## Arabidopsis thaliana ERDJ2A, DnaJ protein ERDJ2A [Q0WT48]

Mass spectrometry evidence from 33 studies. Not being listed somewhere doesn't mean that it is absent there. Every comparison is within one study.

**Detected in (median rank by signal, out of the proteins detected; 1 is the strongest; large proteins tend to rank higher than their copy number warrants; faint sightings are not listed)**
- leaf epidermis (Arabidopsis thaliana with Fusarium graminearum); #1100 of 3600 (1 study)
- seed; #1800 of 7800 (1 study)
- cell suspension culture; #1400 of 4800 (1 study)
- mature pollen; #1300 of 3700 (1 study)
- leaf epidermis; #1400 of 3700 (1 study)
- cultured cells; #1400 of 3500 (3 studies, 1400 to 2100)
- root; #2200 of 7100 (4 studies, 970 to 2500)
- shoot; #2300 of 6000 (3 studies, 1800 to 3300)
- seedling; #2100 of 4800 (12 studies, middle half 1700 to 2800)
- leaf; #2100 of 3200 (3 studies, 2000 to 2100)
- whole plant; #2500 of 4800 (2 studies, 2400 to 2600)

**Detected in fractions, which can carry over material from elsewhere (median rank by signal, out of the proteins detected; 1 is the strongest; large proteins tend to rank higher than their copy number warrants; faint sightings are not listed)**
- inflorescence, nuclei-enriched extract; #560 of 3200 (1 study)

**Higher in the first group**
- pNHP1 line vs wild type [leaves of 28-day-old Arabidopsis thaliana plants]: 1.6× (n=3)
- gnat7 knockout vs wild type [rosette leaves of 7-week-old Arabidopsis thaliana Col-0 plants grown in short days]: 1.7× (n=4)
- carbon starvation vs control with carbon, in atg5 knockout [Arabidopsis thaliana plants]: 2.6× (n=4)
- carbon starvation vs control with carbon, in atg7 knockout [Arabidopsis thaliana plants]: 1.7× (n=4)

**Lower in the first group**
- bpg2 mutant with heterozygous uS10c deletion vs wild type [3-day-old Arabidopsis thaliana seedlings]: 4.6× (n=3)
- carbon starvation vs control with carbon [Arabidopsis thaliana Col-0 plants]: 2.2× (n=4)
- nitrogen starvation vs control with nitrogen, in atg7 knockout [Arabidopsis thaliana plants]: 2.4× (n=4)
- nitrogen starvation vs control with nitrogen, in atg8 nine-gene mutant [Arabidopsis thaliana plants]: 1.6× (n=4)

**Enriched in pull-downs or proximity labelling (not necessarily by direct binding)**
- YFP-RH3 pull-down vs untransformed control, Pst DC3000 (HopZ1a) inoculated [anti-GFP pull-downs from leaves of adult Arabidopsis thaliana plants inoculated with Pseudomonas syringae pv. tomato DC3000 (HopZ1a)]: quantified only in RH3 HopZ1a (n=3)
- ACINUS-TurboID vs TurboID-YFP control [streptavidin pull-downs from 10-day-old Arabidopsis thaliana seedlings]: 3.4× (n=3)
- PININ-TurboID vs TurboID-YFP control [streptavidin pull-downs from 10-day-old Arabidopsis thaliana seedlings]: 3.8× (n=3)
- TurboID-YFP-LTI6b pull-down vs untagged rhm1-1 background [streptavidin pull-downs from biotin-treated rhm1-1 mutant seedlings expressing TurboID-YFP-LTI6b vs streptavidin pull-downs from biotin-treated rhm1-1 mutant seedlings without TurboID construct]: 11× (n=3)
- RSB-TurboID pull-down vs YFP-TurboID control [streptavidin pull-downs from biotin-treated Arabidopsis thaliana seedlings expressing TurboID fusions]: 3.9× (n=3)